Esco2 (N-acetyltransferase ESCO2) in Mus musculus [Q8CIB9]

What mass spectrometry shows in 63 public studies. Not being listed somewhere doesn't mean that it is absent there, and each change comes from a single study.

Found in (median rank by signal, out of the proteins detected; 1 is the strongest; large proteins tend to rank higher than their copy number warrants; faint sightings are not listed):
- MIN6 cells  #1200 of 8300 (1 study)
- IMG microglial cells  #2300 of 8100 (1 study)
- spermatocytes  #2300 of 7000 (1 study)
- lymph node T cells  #2400 of 7000 (1 study)
- NIH-3T3 cells  #2500 of 6800 (1 study)
- pluripotent stem cells  #2700 of 7000 (1 study)
- CGR8 cells  #2800 of 6000 (1 study)
- embryonic stem cells  #2800 of 5200 (15 studies, middle half 2000 to 3200)
- spermatogonia  #3100 of 5900 (2 studies, 2800 to 3400)
- ML-1 cells  #3400 of 7000 (1 study)
- gastruloids  #3000 of 5000 (1 study)
- Th17 cells  #3300 of 6000 (1 study)
- mIMCD-3 cells  #3200 of 4700 (1 study)
- embryonic fibroblasts  #4100 of 7300 (2 studies, 3900 to 4300)
- CD8+ T cells  #4000 of 7100 (5 studies, 2500 to 4900)
- bone marrow-derived macrophages  #3800 of 6100 (1 study)
- T cells  #4200 of 7400 (1 study)
- B cells  #4200 of 7500 (1 study)
- Th2 cells  #4200 of 7100 (1 study)
- E0771 cells  #4100 of 6000 (1 study)
- blood progenitor cells  #5000 of 8300 (1 study)
- posterior presomitic mesoderm  #5000 of 7800 (1 study)
- anterior presomitic mesoderm  #5300 of 7800 (1 study)
- testis  #5800 of 8600 (1 study)

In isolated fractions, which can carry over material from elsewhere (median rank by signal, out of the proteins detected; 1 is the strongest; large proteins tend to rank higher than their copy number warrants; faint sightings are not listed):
- embryonic stem cells, chromatin  #740 of 3900 (4 studies, 560 to 880)
- pluripotent stem cells, chromatin  #1100 of 5600 (1 study)
- embryonic stem cells, nucleus  #2000 of 6700 (1 study)

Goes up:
- 8-cell embryo vs 4-cell embryo [mouse oocytes and preimplantation embryos]: 1.8x (n=3)
- LPS and IL-4 (24 h) vs naive [CD19+ B cells sorted from lymph nodes of adult C57BL/6 mice]: quantified only in LPS + IL-4 (n=3)
- anti-CD40 + IL-4 (40 h) vs naive [B cells purified from lymph nodes of adult C57BL/6 mice]: quantified only in CD40 + IL-4 (n=3)
- anti-IgM (40 h) vs naive [B cells purified from lymph nodes of adult C57BL/6 mice]: quantified only in IgM (n=3)
- anti-IgM + anti-CD40 (40 h) vs naive [B cells purified from lymph nodes of adult C57BL/6 mice]: quantified only in IgM + CD40 (n=3)
- anti-IgM + anti-CD40 + IL-4 (40 h) vs naive [B cells purified from lymph nodes of adult C57BL/6 mice]: quantified only in IgM + CD40 + IL-4 (n=3)
- anti-IgM + IL-4 (40 h) vs naive [B cells purified from lymph nodes of adult C57BL/6 mice]: quantified only in IgM + IL-4 (n=3)
- late G1 (high phospho-Rb) vs G0/early G1 (low phospho-Rb) [activated OT-1 CD8 T cells expanded in culture from mouse lymph nodes, fixed and sorted by cell cycle phase]: 2.3x (n=3)
- S phase vs late G1 phase [activated OT-1 CD8 T cells expanded in culture from mouse lymph nodes, fixed and sorted by cell cycle phase]: 2.3x (n=3)
- CD3/CD28 stimulation for 48 h vs not stimulated, Foxk1 knockout [CD8+ T cells from wild-type mice]: quantified only in KO 48 h (n=4)

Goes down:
- rapamycin vs no rapamycin, both with anti-IgM + anti-CD40 + IL-4 [primary B cells from mouse lymph nodes, activated in culture]: quantified only in IgM+CD40+IL-4 (n=3)
- midostaurin (100 nM, 24 h) vs untreated [subcellular fractions of mouse Ba/F3 cells expressing FLT3-ITD in the juxtamembrane domain]: 4.5x (n=4)
- CD3/CD28 activation for 24 h vs non-stimulated, empty vector [primary CD4+ T cells from mice transduced with an empty vector]: 1.5x (n=4)
- CD3/CD28 activation for 48 h vs non-stimulated, empty vector [primary CD4+ T cells from mice transduced with an empty vector]: 2x (n=4)
- C. rodentium-attached vs non-attached cells, wild-type infection at 6 dpi [EpCAM+ colonic epithelial cells sorted from distal colon of C57BL/6 mice]: 1.5x (n=3)
- serum/LIF steady state vs 2iL ground state [mouse E14Tg2a embryonic stem cells]: 1.7x (n=3)
- epiblast-like stem cells (72 h) vs 2iL ground state [mouse E14Tg2a embryonic stem cells]: 1.6x (n=3)
- 2iL to serum/LIF for 1 day vs 2iL [mouse E14Tg2a embryonic stem cells]: 2x (n=3)
- epiblast-like cells (48 h differentiation) vs naive embryonic stem cells, both wild type [epiblast-like cells differentiated for 48 h from mouse J1 embryonic stem cells vs naive mouse J1 embryonic stem cells cultured in 2i/LIF]: 1.6x (n=3)
- 72 h vs 0 h [mouse embryonic stem cell-derived gastruloids]: 1.7x (n=3)
- 96 h vs 0 h [mouse embryonic stem cell-derived gastruloids]: 1.8x (n=3)
- 120 h vs 0 h [mouse embryonic stem cell-derived gastruloids]: 1.8x (n=3)
- zygotene vs leptotene spermatocytes [sorted male germ cells from mouse testis]: 170x (n=3)
- early diplotene vs late pachytene spermatocytes [sorted male germ cells from mouse testis]: quantified only in Late pachytene (n=3)
- 4 weeks vs 1 week of age [spleen of C57BL/6J mice]: 2.9x (n=10)
- IL-1β and IL-23 (psoriatic) vs IL-7 alone (homeostatic) [in vitro-expanded IL-17-producing γδ T cells from mouse lymph nodes]: 2.3x (n=12)

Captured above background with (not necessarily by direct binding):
- anti-GR pull-down vs IgG pull-down, in wild-type cells [anti-GR ChIP pull-downs from mouse embryonic fibroblasts]: quantified only in wild-type GR (n=3)
- EdU pulse-chase (2 h) vs DMSO control with 2 h chase [streptavidin pull-downs of EdU-labelled DNA-bound proteins from murine polyomavirus-infected C57 mouse embryonic fibroblasts]: quantified only in Chase EdU (n=5)
- H3K9me3-targeted ProtA-Turbo vs IgG-targeted control, in Suv39h wild-type cells [streptavidin pull-downs after antibody-targeted ProtA-Turbo biotinylation in mouse embryonic stem cells]: 2.5x (n=2)
- MCM2-TurboID pull-down vs control [streptavidin pull-downs of biotinylated proteins from S-phase synchronized mouse NIH3T3 cells]: 360x (n=2)
- POLE3-TurboID pull-down vs control [streptavidin pull-downs of biotinylated proteins from S-phase synchronized mouse NIH3T3 cells]: 4.5x (n=2)

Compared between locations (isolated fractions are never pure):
- nucleus vs whole cell input [mouse neural stem cells]: 1.8x higher (n=4)

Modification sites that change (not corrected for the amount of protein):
- S200 phosphorylation (Q8CIB9): Ybx1 shRNA knockdown vs non-targeting shRNA [mouse Ba/F3 pro-B cells expressing JAK2 V617F]: 1.5x lower (n=4)
- S309 phosphorylation (Q8CIB9): HBSS starvation (1 h) vs fed DMEM, in ULK1-re-expressing cells [ULK1/ULK2 double knockout mouse embryonic fibroblasts]: 2.2x higher (n=5)
- S41 phosphorylation (Q8CIB9): quizartinib (24 h) vs untreated [mouse Ba/F3 cells expressing FLT3-ITD with the insertion in the juxtamembrane domain]: 2.6x lower (n=4)
- S41 phosphorylation (Q8CIB9): Fgfr2 lacking exon 18 overexpression vs GFP [mouse NMuMG mammary epithelial cells stably expressing the indicated construct]: quantified only in GFP control (n=4)